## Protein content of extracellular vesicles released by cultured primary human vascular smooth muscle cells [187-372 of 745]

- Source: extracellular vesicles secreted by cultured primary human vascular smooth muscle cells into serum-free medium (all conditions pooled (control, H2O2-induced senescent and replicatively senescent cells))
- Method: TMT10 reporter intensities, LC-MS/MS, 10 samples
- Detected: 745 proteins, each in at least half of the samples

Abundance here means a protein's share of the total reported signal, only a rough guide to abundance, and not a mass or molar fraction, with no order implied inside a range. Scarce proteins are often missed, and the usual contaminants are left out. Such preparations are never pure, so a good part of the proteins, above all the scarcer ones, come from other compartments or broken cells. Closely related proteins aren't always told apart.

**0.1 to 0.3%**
AHCY (Adenosylhomocysteinase): usual location: cytoplasm and melanosome; ANXA7 (Annexin A7); AP2B1 (AP-2 complex subunit beta): usual location: cell membrane and membrane; ARHGDIA (Rho GDP-dissociation inhibitor 1): usual location: cytoplasm; ATP5F1A (ATP synthase F(1) complex subunit alpha, mitochondrial): usual location: mitochondrion and cell membrane; CALR (Calreticulin): usual location: endoplasmic reticulum and cytoplasm; CAVIN1 (Caveolae-associated protein 1): usual location: membrane and caveola; CD63 (CD63 antigen): usual location: cell membrane and lysosome; CLTB (Clathrin light chain B): usual location: cytoplasmic vesicle membrane and membrane.
COPA (Coatomer subunit alpha): usual location: cytoplasm and Golgi; CYFIP1 (Cytoplasmic FMR1-interacting protein 1): usual location: cytoplasm and perinuclear region; DARS1 (Aspartate--tRNA ligase, cytoplasmic): usual location: cytoplasm and cytosol; DCTN2 (Dynactin subunit 2): usual location: cytoplasm and cytoskeleton; DSP (Desmoplakin): usual location: cell junction and desmosome; EHD1 (EH domain-containing protein 1): usual location: recycling endosome membrane and early endosome membrane; EHD4 (EH domain-containing protein 4): usual location: early endosome membrane and recycling endosome membrane; EIF4A1 (Eukaryotic initiation factor 4A-I): usual location: cytoplasm and perinuclear region; ENG (Endoglin): usual location: cell membrane.
FAP (Prolyl endopeptidase FAP): usual location: cell surface and cell membrane; GFPT1 (Glutamine--fructose-6-phosphate aminotransferase [isomerizing] 1); GNA11 (Guanine nucleotide-binding protein subunit alpha-11): usual location: cell membrane and cytoplasm; GNAI2/GNAI1 (Guanine nucleotide-binding protein G(i) subunit alpha-2): usual location: cytoplasm and cytoskeleton; GSN (Gelsolin): usual location: cytoplasm and cytoskeleton; H1-2 (Histone H1.2): usual location: nucleus and chromosome; HEG1 (Protein HEG homolog 1): usual location: cell membrane and cell junction; HSPA4 (Heat shock 70 kDa protein 4): usual location: cytoplasm; HSPA9 (Stress-70 protein, mitochondrial): usual location: mitochondrion and nucleus.
ITGA5 (Integrin alpha-5): usual location: cell membrane and cell junction; KNS2 (Kinesin light chain 1); LAMA2 (Laminin subunit alpha-2): usual location: secreted and extracellular space; MMP3 (Stromelysin-1): usual location: secreted and extracellular space; NME2/NME1 (Nucleoside diphosphate kinase B): usual location: cytoplasm and cell projection; P4HA1 (Prolyl 4-hydroxylase subunit alpha-1): usual location: endoplasmic reticulum; PFN1 (Profilin-1): usual location: cytoplasm and cytoskeleton; PLOD2 (Procollagen-lysine,2-oxoglutarate 5-dioxygenase 2): usual location: rough endoplasmic reticulum membrane; PSMA3 (Proteasome subunit alpha type-3): usual location: cytoplasm and nucleus.
PSMA4 (Proteasome subunit alpha type-4): usual location: cytoplasm and nucleus; PSMB1 (Proteasome subunit beta type-1): usual location: cytoplasm and nucleus; PSMB6 (Proteasome subunit beta type-6): usual location: cytoplasm and nucleus; PSMC5 (26S proteasome regulatory subunit 8): usual location: cytoplasm and nucleus; PSMD11 (26S proteasome non-ATPase regulatory subunit 11): usual location: nucleus and cytoplasm; PSMD13 (26S proteasome non-ATPase regulatory subunit 13); PSMD3 (26S proteasome non-ATPase regulatory subunit 3); RAB7A (Ras-related protein Rab-7a): usual location: cytoplasmic vesicle and phagosome membrane; RAP1B/RAP1BL (Ras-related protein Rap-1b): usual location: cell membrane and cytoplasm.
RPL28 (Large ribosomal subunit protein eL28): usual location: cytoplasm; RPL36A (Large ribosomal subunit protein eL42): usual location: cytoplasm; RPL7A (Large ribosomal subunit protein eL8): usual location: cytoplasm; RPS16 (Small ribosomal subunit protein uS9): usual location: cytoplasm and nucleus; RPS5 (Small ribosomal subunit protein uS7): usual location: cytoplasm and nucleus; RUVBL2 (RuvB-like 2): usual location: nucleus and nucleoplasm; S100A11 (Protein S100-A11): usual location: cytoplasm and nucleus; SEC31A (Protein transport protein Sec31A): usual location: cytoplasm and cytoplasmic vesicle; SERPINB2 (Plasminogen activator inhibitor 2): usual location: cytoplasm and secreted.
SERPINE2 (Glia-derived nexin): usual location: secreted and extracellular space; SERPINH1 (Serpin H1): usual location: endoplasmic reticulum; SOD2 (Superoxide dismutase [Mn], mitochondrial): usual location: mitochondrion; TFRC (Transferrin receptor protein 1): usual location: cell membrane and melanosome; TKT (Transketolase); TNC (Tenascin): usual location: secreted and extracellular space; TUBB4B (Tubulin beta-4B chain): usual location: cytoplasm and cytoskeleton; UBA1 (Ubiquitin-like modifier-activating enzyme 1): usual location: cytoplasm and mitochondrion.

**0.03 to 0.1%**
ACTR1A (Alpha-centractin): usual location: cytoplasm and cytoskeleton; ACTR2 (Actin-related protein 2): usual location: cytoplasm and cytoskeleton; AKAP12 (A-kinase anchor protein 12): usual location: cytoplasm and cell cortex; ALDOC (Fructose-bisphosphate aldolase C); ANTXR2 (Anthrax toxin receptor 2): usual location: cell membrane and endoplasmic reticulum; ANXA11 (Annexin A11): usual location: cytoplasm and melanosome; ANXA4 (Annexin A4): usual location: zymogen granule membrane; AP2A1 (AP-2 complex subunit alpha-1): usual location: cell membrane and membrane; AP2A2 (AP-2 complex subunit alpha-2): usual location: cell membrane and membrane; AP2M1 (AP-2 complex subunit mu): usual location: cell membrane and membrane; ATL3 (Atlastin-3): usual location: endoplasmic reticulum; ATP5F1B (ATP synthase F(1) complex subunit beta, mitochondrial): usual location: mitochondrion; ATP6V1A (V-type proton ATPase catalytic subunit A): usual location: cytoplasm and cytosol; BGN (Biglycan): usual location: secreted and extracellular space; C1R (Complement C1r subcomponent): usual location: secreted and cell surface; CAP1 (Adenylyl cyclase-associated protein 1): usual location: cell membrane; CAPZB (F-actin-capping protein subunit beta): usual location: cytoplasm and cytoskeleton; CD276 (CD276 antigen): usual location: membrane; CDC42 (Cell division control protein 42 homolog): usual location: cell membrane and cytoplasm; CDH13 (Cadherin-13): usual location: cell membrane and cytoplasm.
CLIC4 (Chloride intracellular channel protein 4): usual location: cytoplasm and cytoskeleton; CLSTN1 (Calsyntenin-1): usual location: postsynaptic cell membrane and endoplasmic reticulum; CLU (Clusterin): usual location: secreted and cytoplasm; COL1A1; COMP (Cartilage oligomeric matrix protein): usual location: secreted and extracellular space; COPB2 (Coatomer subunit beta'): usual location: cytoplasm and cytosol; COPG1 (Coatomer subunit gamma-1): usual location: cytoplasm and Golgi; COTL1 (Coactosin-like protein): usual location: cytoplasm and cytoskeleton; CTSD (Cathepsin D): usual location: lysosome and melanosome; CYB5R3 (NADH-cytochrome b5 reductase 3): usual location: endoplasmic reticulum and mitochondrion; DCTN1 (Dynactin subunit 1): usual location: cytoplasm and cytoskeleton; DPYSL2 (Dihydropyrimidinase-related protein 2): usual location: cytoplasm and cytosol; DPYSL3 (Dihydropyrimidinase-related protein 3): usual location: cytoplasm and cell projection; EIF3D (Eukaryotic translation initiation factor 3 subunit D): usual location: cytoplasm; EIF5A/EIF5AL1/EIF5A2 (Eukaryotic translation initiation factor 5A-1): usual location: cytoplasm and nucleus; EZR (Ezrin): usual location: apical cell membrane and cell projection; FBN1 (Fibrillin-1): usual location: secreted and extracellular space; FKBP10 (Peptidyl-prolyl cis-trans isomerase FKBP10): usual location: endoplasmic reticulum; FTL (Ferritin light chain): usual location: cytoplasmic vesicle and autophagosome; G6PD (Glucose-6-phosphate 1-dehydrogenase): usual location: cytoplasm and cytosol.
GDI2 (Rab GDP dissociation inhibitor beta): usual location: cytoplasm and membrane; GJA1 (Gap junction alpha-1 protein): usual location: cell membrane and cell junction; GNB1 (Guanine nucleotide-binding protein G(I)/G(S)/G(T) subunit beta-1); HLA-A (HLA class I histocompatibility antigen, A alpha chain): usual location: cell membrane and endoplasmic reticulum; HNRNPA2B1 (Heterogeneous nuclear ribonucleoproteins A2/B1): usual location: nucleus and nucleoplasm; HSPD1 (60 kDa heat shock protein, mitochondrial): usual location: mitochondrion; HSPE1 (10 kDa heat shock protein, mitochondrial): usual location: mitochondrion; HTRA1 (Serine protease HTRA1): usual location: cell membrane and secreted; HYOU1 (Hypoxia up-regulated protein 1): usual location: endoplasmic reticulum; IARS1 (Isoleucine--tRNA ligase, cytoplasmic): usual location: cytoplasm and cytosol; IGFBP5 (Insulin-like growth factor-binding protein 5): usual location: secreted and cytoplasm; IGSF8 (Immunoglobulin superfamily member 8): usual location: cell membrane; IMPDH2 (Inosine-5'-monophosphate dehydrogenase 2): usual location: cytoplasm and nucleus; ITGA3 (Integrin alpha-3): usual location: cell membrane and cell projection; LARS1 (Leucine--tRNA ligase, cytoplasmic): usual location: cytoplasm; LASP1 (LIM and SH3 domain protein 1): usual location: cytoplasm and cell cortex; LGALS1 (Galectin-1): usual location: secreted and extracellular space; LMAN1 (Protein ERGIC-53): usual location: endoplasmic reticulum and Golgi; LMNA (Prelamin-A/C): usual location: nucleus and nucleoplasm; MAP1B (Microtubule-associated protein 1B): usual location: cytoplasm and cytoskeleton.
MAP4 (Microtubule-associated protein 4): usual location: cytoplasm and cytoskeleton; MARS1 (Methionine--tRNA ligase, cytoplasmic): usual location: cytoplasm and cytosol; MDH2 (Malate dehydrogenase, mitochondrial): usual location: mitochondrion; MYH10 (Myosin-10): usual location: cell projection and lamellipodium; NACA (Nascent polypeptide-associated complex subunit alpha): usual location: cytoplasm and nucleus; NRP1 (Neuropilin-1): usual location: secreted and mitochondrion; NSF (Vesicle-fusing ATPase): usual location: cytoplasm; P4HA2 (Prolyl 4-hydroxylase subunit alpha-2): usual location: endoplasmic reticulum; PAICS (Bifunctional phosphoribosylaminoimidazole carboxylase/phosphoribosylaminoimidazole succinocarboxamide synthetase); PAPSS2 (Bifunctional 3'-phosphoadenosine 5'-phosphosulfate synthase 2); PEBP1 (Phosphatidylethanolamine-binding protein 1): usual location: cytoplasm; PGAM1 (Phosphoglycerate mutase 1); PLAT (Tissue-type plasminogen activator): usual location: secreted and extracellular space; PLXNB2 (Plexin-B2): usual location: cell membrane; PRDX2 (Peroxiredoxin-2): usual location: cytoplasm; PRKCSH (Glucosidase 2 subunit beta): usual location: endoplasmic reticulum; PSMA6 (Proteasome subunit alpha type-6): usual location: cytoplasm and nucleus; PSMB4 (Proteasome subunit beta type-4): usual location: cytoplasm and nucleus; PSMB5 (Proteasome subunit beta type-5): usual location: cytoplasm and nucleus; PSMC3 (26S proteasome regulatory subunit 6A): usual location: cytoplasm and nucleus.
PSMC6 (26S proteasome regulatory subunit 10B): usual location: cytoplasm and nucleus; PSMD12 (26S proteasome non-ATPase regulatory subunit 12); PSMD7 (26S proteasome non-ATPase regulatory subunit 7); PSMD8 (26S proteasome non-ATPase regulatory subunit 8); QSOX1 (Sulfhydryl oxidase 1): usual location: Golgi and secreted; RAB11A/RAB11B (Ras-related protein Rab-11A): usual location: cell membrane and endosome membrane; RAB35 (Ras-related protein Rab-35): usual location: cell membrane and membrane; RAB6A (Ras-related protein Rab-6A): usual location: Golgi and cytoplasmic vesicle; RCN1 (Reticulocalbin-1): usual location: endoplasmic reticulum; RPL10 (Large ribosomal subunit protein uL16): usual location: cytoplasm; RPL13 (Large ribosomal subunit protein eL13): usual location: cytoplasm; RPL13A (Large ribosomal subunit protein uL13): usual location: cytoplasm; RPL18A (Large ribosomal subunit protein eL20): usual location: cytoplasm; RPL22 (Large ribosomal subunit protein eL22): usual location: cytoplasm; RPL23A (Large ribosomal subunit protein uL23): usual location: cytoplasm and nucleus; RPL3 (Large ribosomal subunit protein uL3): usual location: nucleus and nucleolus; RPL7 (Large ribosomal subunit protein uL30): usual location: cytoplasm; RPL8 (Large ribosomal subunit protein uL2): usual location: cytoplasm; RPLP0 (Large ribosomal subunit protein uL10): usual location: nucleus and cytoplasm; RPN1 (Dolichyl-diphosphooligosaccharide--protein glycosyltransferase subunit 1): usual location: endoplasmic reticulum and melanosome.
RPS10 (Small ribosomal subunit protein eS10): usual location: cytoplasm and nucleus; RPS12 (Small ribosomal subunit protein eS12): usual location: cytoplasm and nucleus; RPS18 (Small ribosomal subunit protein uS13): usual location: cytoplasm; RPS20 (Small ribosomal subunit protein uS10): usual location: cytoplasm; RPS23 (Small ribosomal subunit protein uS12): usual location: cytoplasm and cytosol; RPS28 (Small ribosomal subunit protein eS28): usual location: cytoplasm and cytosol; RRAS (Ras-related protein R-Ras): usual location: cell membrane; RRBP1 (Ribosome-binding protein 1): usual location: endoplasmic reticulum; RTCB (RNA-splicing ligase RtcB homolog): usual location: nucleus and cytoplasm; RTN4 (Reticulon); S100A6 (Protein S100-A6): usual location: nucleus and cytoplasm; SEPTIN9 (Septin-9): usual location: cytoplasm and cytoskeleton; SLC16A1 (Monocarboxylate transporter 1): usual location: cell membrane and basolateral cell membrane; SLC25A3 (Solute carrier family 25 member 3): usual location: mitochondrion; SNAP23 (Synaptosomal-associated protein 23): usual location: cell membrane and synapse; TMED10 (Transmembrane emp24 domain-containing protein 10): usual location: endoplasmic reticulum and Golgi; TMSB10 (Thymosin beta-10): usual location: cytoplasm and cytoskeleton; TPI1 (Triosephosphate isomerase): usual location: cytoplasm; TPM1 (Tropomyosin 1); TUBB3 (Tubulin beta-3 chain): usual location: cytoplasm and cytoskeleton.
TXNDC5 (Thioredoxin domain-containing protein 5): usual location: endoplasmic reticulum; YES1 (Tyrosine-protein kinase Yes): usual location: cell membrane and cytoplasm; YWHAB (14-3-3 protein beta/alpha): usual location: cytoplasm and melanosome; YWHAG (14-3-3 protein gamma): usual location: cytoplasm and cytosol.